# SFTPA2 (Pulmonary surfactant-associated protein A2), Homo sapiens

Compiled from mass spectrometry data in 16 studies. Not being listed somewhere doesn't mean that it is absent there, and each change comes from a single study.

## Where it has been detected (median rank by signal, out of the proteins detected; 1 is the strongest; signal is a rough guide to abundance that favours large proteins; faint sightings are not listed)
- bronchoalveolar lavage fluid | #76 of 1900 (4 studies, 1 to 220)
- alveoli | #91 of 1400 (1 study)
- epithelium overlying fibroblastic foci | #130 of 2500 (1 study)
- alveolar type 2 epithelial cells | #170 of 2600 (1 study)
- lung | #210 of 2500 (5 studies, 56 to 260)
- small airway | #470 of 2600 (1 study)
- honeycomb cyst airway | #640 of 3500 (1 study)
- lung tumor | #1300 of 4700 (3 studies, 240 to 1900)
- fibroblastic foci | #1100 of 2700 (1 study)

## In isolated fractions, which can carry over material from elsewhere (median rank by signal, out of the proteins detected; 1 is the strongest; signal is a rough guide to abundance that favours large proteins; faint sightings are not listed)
- lung, soluble fraction | #65 of 2300 (1 study)
- lung, extracellular vesicles | #260 of 1800 (1 study)

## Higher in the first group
- nsp15 H235A EndoU mutant vs wild-type SARS-CoV-2 (72 h) [human stem cell-derived lung alveolar type II epithelial cells]: 3.8-fold (n=3)
- nsp15 K290A EndoU mutant vs wild-type SARS-CoV-2 (72 h) [human stem cell-derived lung alveolar type II epithelial cells]: 4.3-fold (n=3)
- about 31-33 weeks vs about 20 weeks of gestation [albumin-depleted amniotic fluid from pregnant women]: 2.3-fold (n=7)
- about 31-33 weeks vs about 26 weeks of gestation [albumin-depleted amniotic fluid from pregnant women]: 2.7-fold (n=7)

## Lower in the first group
- idiopathic pulmonary fibrosis vs control [lung tissue biopsies from adult patients]: 2.6-fold (n=11)

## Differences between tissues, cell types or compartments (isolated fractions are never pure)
- fibroblastic foci vs IPF alveoli [laser-capture microdissected formalin-fixed lung tissue from humans]: 13-fold lower (n=12)